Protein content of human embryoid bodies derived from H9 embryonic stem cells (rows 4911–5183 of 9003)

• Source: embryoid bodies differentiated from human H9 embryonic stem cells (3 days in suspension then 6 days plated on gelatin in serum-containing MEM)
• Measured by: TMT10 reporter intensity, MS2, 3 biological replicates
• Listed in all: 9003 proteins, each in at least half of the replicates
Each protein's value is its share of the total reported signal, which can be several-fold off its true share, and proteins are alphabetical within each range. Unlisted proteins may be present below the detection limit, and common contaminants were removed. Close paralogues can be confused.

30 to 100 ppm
• BRCA1-A complex subunit Abraxas 1 (ABRAXAS1) [Q6UWZ7]
• 3-ketoacyl-CoA thiolase, peroxisomal (ACAA1) [P09110]
• Short-chain specific acyl-CoA dehydrogenase, mitochondrial (ACADS) [P16219]
• Alpha-actinin-3 (ACTN3) [Q08043]
• Beta-centractin (ACTR1B) [P42025]
• Actin-related protein 5 (ACTR5) [Q9H9F9]
• Acylphosphatase-1 (ACYP1) [P07311]
• Latrophilin-3 (ADGRL3) [E7EMR3]
• Activity-dependent neuroprotector homeobox protein 2 (ADNP2) [Q6IQ32]
• Dolichyl pyrophosphate Man9GlcNAc2 alpha-1,3-glucosyltransferase (ALG6) [Q9Y672]
• DNA oxidative demethylase ALKBH2 (ALKBH2) [Q6NS38]
• Angiomotin-like protein 2 (AMOTL2) [Q9Y2J4]
• Ankyrin repeat domain-containing protein 11 (ANKRD11) [Q6UB99]
• Ankyrin repeat domain-containing protein 13A (ANKRD13A) [Q8IZ07]
• AP-1 complex subunit sigma-1A (AP1S1) [P61966]
• E3 ubiquitin-protein ligase ARIH2 (ARIH2) [O95376]
• PRA1 family protein 3 (ARL6IP5) [O75915]
• ADP-ribosylation factor-like protein 8A (ARL8A) [Q96BM9]
• cAMP-regulated phosphoprotein 19 (ARPP19) [P56211]
• Tyrosine-protein kinase receptor UFO (AXL) [P30530]
• Beta-1,3-glucosyltransferase (B3GLCT) [Q6Y288]
• Ubiquitin carboxyl-terminal hydrolase BAP1 (BAP1) [Q92560]
• BBSome complex member BBS7 (BBS7) [Q8IWZ6]
• Protein bicaudal D homolog 1 (BICD1) [Q96G01]
• Bridge-like lipid transfer protein family member 3A (BLTP3A) [Q6BDS2]
• BolA-like protein 2 (BOLA2) [Q9H3K6]
• BolA-like protein 3 (BOLA3) [Q53S33]
• 18S rRNA (guanine-N(7))-methyltransferase (BUD23) [O43709]
• UPF0688 protein C1orf174 (C1orf174) [Q8IYL3]
• UPF0488 protein C8orf33 (C8orf33) [Q9H7E9]
• VWFA and cache domain-containing protein 1 (CACHD1) [Q5VU97]
• calcium/calmodulin-dependent protein kinase (CAMK2G) [Q5SWX3]
• Calcium/calmodulin-dependent protein kinase kinase 2 (CAMKK2) [Q96RR4]
• Caspase-2 (CASP2) [P42575]
• Carbonyl reductase [NADPH] 3 (CBR3) [O75828]
• Cyclin-Y-like protein 1 (CCNYL1) [Q8N7R7]
• CD59 glycoprotein (CD59) [P13987]
• HLA class II histocompatibility antigen gamma chain (CD74) [P04233]
• CD9 antigen (CD9) [P21926]
• Cerebellar degeneration-related protein 2 (CDR2) [Q01850]
• Chromodomain Y-like protein (CDYL) [Q9Y232]
• Cadherin EGF LAG seven-pass G-type receptor 2 (CELSR2) [Q9HCU4]
• Ceramide synthase 6 (CERS6/CERS5) [Q6ZMG9]
• Protein CLEC16A (CLEC16A) [Q2KHT3]
• Claspin (CLSPN) [Q9HAW4]
• Leukocyte cell-derived chemotaxin 1 (CNMD) [O75829]
• Contactin-associated protein 1 (CNTNAP1) [P78357]
• Collagen alpha-2(V) chain (COL5A2) [P05997]
• COMM domain-containing protein 4 (COMMD4) [Q9H0A8]
• COMM domain-containing protein 5 (COMMD5) [Q9GZQ3]
• Cysteine-rich motor neuron 1 protein (CRIM1) [Q9NZV1]
• Cytokine receptor-like factor 3 (CRLF3) [Q8IUI8]
• Beta/gamma crystallin domain-containing protein 1 (CRYBG1) [Q9Y4K1]
• CBP80/20-dependent translation initiation factor (CTIF) [O43310]
• CUE domain-containing protein 2 (CUEDC2) [Q9H467]
• Protein CUSTOS (CUSTOS) [Q96C57]
• Copper homeostasis protein cutC homolog (CUTC) [Q9NTM9]
• Serine/threonine-protein kinase DCLK1 (DCLK1) [O15075]
• Serine/threonine-protein kinase DCLK2 (DCLK2) [Q8N568]
• Triacylglycerol hydrolase DDHD2 (DDHD2) [O94830]
• Probable ATP-dependent RNA helicase DDX59 (DDX59) [Q5T1V6]
• D-glutamate cyclase, mitochondrial (DGLUCY) [Q7Z3D6]
• Putative pre-mRNA-splicing factor ATP-dependent RNA helicase DHX32 (DHX32) [Q7L7V1]
• DNA replication ATP-dependent helicase/nuclease DNA2 (DNA2) [P51530]
• Dynein axonemal heavy chain 3 (DNAH3) [Q8TD57]
• DnaJ homolog subfamily B member 5 (DNAJB5) [O75953]
• 2-(3-amino-3-carboxypropyl)histidine synthase subunit 1 (DPH1) [Q9BZG8]
• E3 ubiquitin-protein ligase DZIP3 (DZIP3) [Q86Y13]
• Transcription factor E2F4 (E2F4) [Q16254]
• EEF1A lysine methyltransferase 4 (EEF1AKMT4/EEF1AKMT4-ECE2) [P0DPD7]
• Ephrin-B1 (EFNB1) [P98172]
• EARP and GARP complex-interacting protein 1 (EIPR1) [Q53HC9]
• EGF domain-specific O-linked N-acetylglucosamine transferase (EOGT) [Q5NDL2]
• Ephrin type-A receptor 1 (EPHA1) [P21709]
• Ergosterol biosynthetic protein 28 homolog (ERG28) [Q9UKR5]
• ERI1 exoribonuclease 3 (ERI3) [O43414]
• Separin (ESPL1) [Q14674]
• Splicing factor ESS-2 homolog (ESS2) [Q96DF8]
• Exocyst complex component 6 (EXOC6) [Q8TAG9]
• Protein FAM107B (FAM107B) [Q9H098]
• F-box only protein 2 (FBXO2) [Q9UK22]
• F-box only protein 28 (FBXO28) [Q9NVF7]
• F-box only protein 7 (FBXO7) [Q9Y3I1]
• Ferry endosomal RAB5 effector complex subunit 3 (FERRY3) [Q9NQ89]
• Acidic fibroblast growth factor intracellular-binding protein (FIBP) [O43427]
• FERM domain-containing protein 6 (FRMD6) [Q96NE9]
• GDP-fucose protein O-fucosyltransferase 4 (FUT11) [Q495W5]
• Lysophospholipase D GDPD1 (GDPD1) [Q8N9F7]
• Glycolipid transfer protein (GLTP) [Q9NZD2]
• Golgin subfamily A member 7 (GOLGA7) [Q7Z5G4]
• GON-4-like protein (GON4L) [Q3T8J9]
• Golgi reassembly-stacking protein 1 (GORASP1) [Q9BQQ3]
• Glycerol-3-phosphate dehydrogenase 1-like protein (GPD1L) [Q8N335]
• Protein GPR108 (GPR108) [Q9NPR9]
• Melatonin-related receptor (GPR50) [Q13585]
• G protein pathway suppressor 2 (GPS2) [Q13227]
• Eukaryotic peptide chain release factor GTP-binding subunit ERF3B (GSPT2) [Q8IYD1]
• Transcription initiation factor IIB (GTF2B) [Q00403]
• General transcription factor II-I repeat domain-containing protein 1 (GTF2IRD1) [Q9UHL9]
• Methyltransferase HEMK2 (HEMK2) [Q9Y5N5]
• Hypoxia-inducible factor 1-alpha inhibitor (HIF1AN) [Q9NWT6]
• HLA class I histocompatibility antigen, C alpha chain (HLA-C) [P10321]
• Hemicentin-1 (HMCN1) [Q96RW7]
• BLOC-2 complex member HPS6 (HPS6) [Q86YV9]
• Alpha-L-iduronidase (IDUA) [P35475]
• Insulin-like growth factor-binding protein 5 (IGFBP5) [P24593]
• Immunoglobulin superfamily member 1 (IGSF1) [Q8N6C5]
• Integrator complex subunit 5 (INTS5) [Q6P9B9]
• IQ calmodulin-binding motif-containing protein 1 (IQCB1) [Q15051]
• Iron-sulfur cluster assembly 2 homolog, mitochondrial (ISCA2) [Q86U28]
• Isochorismatase domain-containing protein 2 (ISOC2) [Q96AB3]
• Transcription factor JunD (JUND) [P17535]
• Histone acetyltransferase KAT5 (KAT5) [Q92993]
• Kelch repeat and BTB domain-containing protein 7 (KBTBD7) [Q8WVZ9]
• ER lumen protein-retaining receptor 1 (KDELR1/KDELR2) [P24390]
• Lysine-specific histone demethylase 2 (KDM1B) [Q8NB78]
• 3-ketodihydrosphingosine reductase (KDSR) [Q06136]
• Ragulator complex protein LAMTOR1 (LAMTOR1) [Q6IAA8]
• LIM and senescent cell antigen-like-containing domain protein 1 (LIMS1) [P48059]
• Lysyl oxidase homolog 1 (LOXL1) [Q08397]
• Leucine-rich repeat-containing protein 15 (LRRC15) [Q8TF66]
• Latexin (LXN) [Q9BS40]
• MAD2L1-binding protein (MAD2L1BP) [Q15013]
• Mitogen-activated protein kinase kinase kinase 2 (MAP3K2) [Q9Y2U5]
• Target of rapamycin complex 2 subunit MAPKAP1 (MAPKAP1) [Q9BPZ7]
• Serine/threonine-protein kinase greatwall (MASTL) [Q96GX5]
• Nucleotidyltransferase MB21D2 (MB21D2) [Q8IYB1]
• Microspherule protein 1 (MCRS1) [Q96EZ8]
• Maternal embryonic leucine zipper kinase (MELK) [Q14680]
• Monoglyceride lipase (MGLL) [Q99685]
• Glutathione S-transferase 3, mitochondrial (MGST3) [O14880]
• [F-actin]-monooxygenase MICAL2 (MICAL2) [O94851]
• Mid1-interacting protein 1 (MID1IP1) [Q9NPA3]
• Ubiquitin carboxyl-terminal hydrolase MINDY-3 (MINDY3) [Q9H8M7]
• Protein ENL (MLLT1) [Q03111]
• Molybdopterin synthase catalytic subunit (MOCS2) [O96007]
• DNA-3-methyladenine glycosylase (MPG) [P29372]
• Myelin protein zero-like protein 1 (MPZL1) [O95297]
• Large ribosomal subunit protein uL23m (MRPL23) [Q16540]
• Large ribosomal subunit protein bL32m (MRPL32) [Q9BYC8]
• Large ribosomal subunit protein mL43 (MRPL43) [Q8N983]
• Small ribosomal subunit protein uS17m (MRPS17) [Q9Y2R5]
• Large ribosomal subunit protein mL66 (MRPS18A) [Q9NVS2]
• Small ribosomal subunit protein uS2m (MRPS2) [Q9Y399]
• Small ribosomal subunit protein mS25 (MRPS25) [P82663]
• Small ribosomal subunit protein bS1m (MRPS28) [Q9Y2Q9]
• Mitochondrial peptide methionine sulfoxide reductase (MSRA) [Q9UJ68]
• Phosphatidylinositol-3,5-bisphosphate 3-phosphatase MTMR2 (MTMR2) [Q13614]
• Mitochondrial transcription rescue factor 1 (MTRES1) [Q9P0P8]
• Mitotic-spindle organizing protein 2B (MZT2B) [Q6NZ67]
• Alpha-N-acetylglucosaminidase (NAGLU) [P54802]
• NADH dehydrogenase [ubiquinone] 1 alpha subcomplex subunit 6 (NDUFA6) [P56556]
• NADH dehydrogenase [ubiquinone] flavoprotein 3, mitochondrial (NDUFV3) [P56181]
• Neuralized-like protein 4 (NEURL4) [Q96JN8]
• Nuclear factor of activated T-cells, cytoplasmic 4 (NFATC4) [Q14934]
• Protein NipSnap homolog 2 (NIPSNAP2) [O75323]
• Nucleoside diphosphate kinase homolog 7 (NME7) [Q9Y5B8]
• RNA-binding protein Nova-1 (NOVA1) [P51513]
• Glucocorticoid receptor (NR3C1) [P04150]
• Nuclear receptor subfamily 6 group A member 1 (NR6A1) [Q15406]
• Protein FAN (NSMAF) [Q92636]
• 5'(3')-deoxyribonucleotidase, cytosolic type (NT5C) [Q8TCD5]
• Oxidized purine nucleoside triphosphate hydrolase (NUDT1) [P36639]
• ADP-ribose pyrophosphatase, mitochondrial (NUDT9) [Q9BW91]
• tRNA N6-adenosine threonylcarbamoyltransferase, mitochondrial (OSGEPL1) [Q9H4B0]
• Osteoclast-stimulating factor 1 (OSTF1) [Q92882]
• Pantothenate kinase 1 (PANK1) [Q8TE04]
• Beta-parvin (PARVB) [Q9HBI1]
• Pre-B-cell leukemia transcription factor 2 (PBX2) [P40425]
• PCNA-associated factor (PCLAF) [Q15004]
• E3 ubiquitin-protein ligase PDZRN3 (PDZRN3) [Q9UPQ7]
• Pyroglutamyl-peptidase 1 (PGPEP1) [Q9NXJ5]
• Phytanoyl-CoA dioxygenase, peroxisomal (PHYH) [O14832]
• Phosphatidylinositol 4-kinase beta (PI4KB) [Q9UBF8]
• GPI-anchor transamidase component PIGU (PIGU) [Q9H490]
• Lysosomal phospholipase A and acyltransferase (PLA2G15) [Q8NCC3]
• 1-phosphatidylinositol 4,5-bisphosphate phosphodiesterase gamma-2 (PLCG2) [P16885]
• Pleckstrin homology domain-containing family G member 2 (PLEKHG2) [Q9H7P9]
• Pleckstrin homology domain-containing family G member 3 (PLEKHG3) [A1L390]
• Pleckstrin homology domain-containing family G member 4B (PLEKHG4B) [Q96PX9]
• Plexin domain-containing protein 2 (PLXDC2) [Q6UX71]
• Melanocyte protein PMEL (PMEL) [P40967]
• Polyamine-modulated factor 1 (PMF1) [Q6P1K2]
• Paraneoplastic antigen-like protein 8A (PNMA8A) [Q86V59]
• DNA-directed RNA polymerases I and III subunit RPAC2 (POLR1D) [P0DPB6]
• DNA-directed RNA polymerase II subunit RPB11-a (POLR2J) [P52435]
• DNA-directed RNA polymerase III subunit RPC4 (POLR3D) [P05423]
• DNA-directed RNA polymerase III subunit RPC6 (POLR3F) [Q9H1D9]
• Ribonuclease P protein subunit p20 (POP7) [O75817]
• POTE ankyrin domain family member E (POTEE/POTEF) [Q6S8J3]
• POU domain, class 5, transcription factor 1 (POU5F1) [Q01860]
• Proline-rich protein PRCC (PRCC) [Q92733]
• Phosphatidylserine synthase 2 (PTDSS2) [Q9BVG9]
• Pituitary tumor-transforming gene 1 protein-interacting protein (PTTG1IP) [P53801]
• Glycogen phosphorylase, muscle form (PYGM) [P11217]
• Ras-related protein Rab-28 (RAB28) [P51157]
• Ras-related protein Rab-5B (RAB5B) [P61020]
• Rab GTPase-activating protein 1-like (RABGAP1L) [Q5R372]
• Geranylgeranyl transferase type-2 subunit beta (RABGGTB) [P53611]
• UV excision repair protein RAD23 homolog A (RAD23A) [P54725]
• RAD51-associated protein 1 (RAD51AP1) [Q96B01]
• Ran-binding protein 6 (RANBP6) [O60518]
• Rap guanine nucleotide exchange factor 2 (RAPGEF2) [Q9Y4G8]
• RNA-binding protein 33 (RBM33) [Q96EV2]
• Retinol dehydrogenase 13 (RDH13) [Q8NBN7]
• Receptor expression-enhancing protein 3 (REEP3) [Q6NUK4]
• E3 ubiquitin-protein transferase RMND5B (RMND5B) [Q96G75]
• E3 ubiquitin-protein ligase RNF130 (RNF130) [Q86XS8]
• Pseudouridylate synthase RPUSD4, mitochondrial (RPUSD4) [Q96CM3]
• Ribonucleoside-diphosphate reductase subunit M2 B (RRM2B) [Q7LG56]
• Syntenin-1 (SDCBP) [O00560]
• Stromal cell-derived factor 2 (SDF2) [Q99470]
• Semaphorin-3A (SEMA3A) [Q14563]
• SH3 domain-binding protein 5-like (SH3BP5L) [Q7L8J4]
• SIN3-HDAC complex-associated factor (SINHCAF) [Q9NP50]
• NAD-dependent protein deacetylase sirtuin-3, mitochondrial (SIRT3) [Q9NTG7]
• Homeobox protein SIX3 (SIX3) [O95343]
• Histone RNA hairpin-binding protein (SLBP) [Q14493]
• Sodium-dependent phosphate transporter 1 (SLC20A1) [Q8WUM9]
• Metal cation symporter ZIP14 (SLC39A14) [Q15043]
• Zinc transporter ZIP6 (SLC39A6) [Q13433]
• Cationic amino acid transporter 3 (SLC7A3) [Q8WY07]
• Large neutral amino acids transporter small subunit 2 (SLC7A8) [Q9UHI5]
• Sodium/hydrogen exchanger 1 (SLC9A1) [P19634]
• Nonsense-mediated mRNA decay factor SMG7 (SMG7) [Q92540]
• Small integral membrane protein 20 (SMIM20) [Q8N5G0]
• Survival motor neuron protein (SMN1) [Q16637]
• Snurportin-1 (SNUPN) [O95149]
• Sorbin and SH3 domain-containing protein 1 (SORBS1) [Q9BX66]
• Transcription factor Sp3 (SP3) [Q02447]
• Sepiapterin reductase (SPR) [P35270]
• Translocon-associated protein subunit alpha (SSR1) [P43307]
• Extracellular sulfatase Sulf-1 (SULF1) [Q8IWU6]
• Surfeit locus protein 2 (SURF2) [Q15527]
• Transcription initiation factor TFIID subunit 3 (TAF3) [Q5VWG9]
• Transgelin-3 (TAGLN3) [Q9UI15]
• Protein TANC1 (TANC1) [Q9C0D5]
• TBC1 domain family member 7 (TBC1D7) [Q9P0N9]
• TATA-box-binding protein (TBP/TBPL2) [P20226]
• TATA box-binding protein-like 1 (TBPL1) [P62380]
• Probable tRNA(His) guanylyltransferase (THG1L) [Q9NWX6]
• Serine/threonine-protein kinase tousled-like 1 (TLK1) [Q9UKI8]
• Calcium load-activated calcium channel (TMCO1) [Q9UM00]
• Transmembrane protein 126A (TMEM126A) [Q9H061]
• Transmembrane protein 201 (TMEM201) [Q5SNT2]
• Cell cycle control protein 50A (TMEM30A) [Q9NV96]
• Thymosin beta-4 (TMSB4X) [P62328]
• Tonsoku-like protein (TONSL) [Q96HA7]
• Torsin-1A (TOR1A) [O14656]
• Taperin (TPRN) [Q4KMQ1]
• TraB domain-containing protein (TRABD) [Q9H4I3]
• tRNA (adenine(58)-N(1))-methyltransferase non-catalytic subunit TRM6 (TRMT6) [Q9UJA5]
• TSC22 domain family protein 1 (TSC22D1) [Q15714]
• Protein tweety homolog 3 (TTYH3) [Q9C0H2]
• Speckle targeted PIP5K1A-regulated poly(A) polymerase (TUT1) [Q9H6E5]
• Thymidylate synthase (TYMS) [P04818]
• Ubiquitin-associated protein 1 (UBAP1) [Q9NZ09]
• Uridine-cytidine kinase 2 (UCK2) [Q9BZX2]
• Ubiquitin-conjugating enzyme E2 variant 3 (UEVLD) [Q8IX04]
• Uracil-DNA glycosylase (UNG) [P13051]
• Something about silencing protein 10 (UTP3) [Q9NQZ2]
• Vacuolar protein sorting-associated protein 37B (VPS37B) [Q9H9H4]
• Tryptophan--tRNA ligase, mitochondrial (WARS2) [Q9UGM6]
• WW domain-containing oxidoreductase (WWOX) [Q9NZC7]
• Protein YIPF3 (YIPF3) [Q9GZM5]
• Zinc finger and BTB domain-containing protein 14 (ZBTB14) [O43829]
• Zinc finger and BTB domain-containing protein 7A (ZBTB7A) [O95365]
• Zinc finger protein ZIC 3 (ZIC3/ZIC1) [O60481]
• Zinc finger protein 428 (ZNF428) [Q96B54]
• Zinc finger protein 592 (ZNF592) [Q92610]
• Zinc finger protein 618 (ZNF618) [Q5T7W0]
• Zinc finger protein 8 (ZNF8) [P17098]
• Protein zyg-11 homolog B (ZYG11B) [Q9C0D3]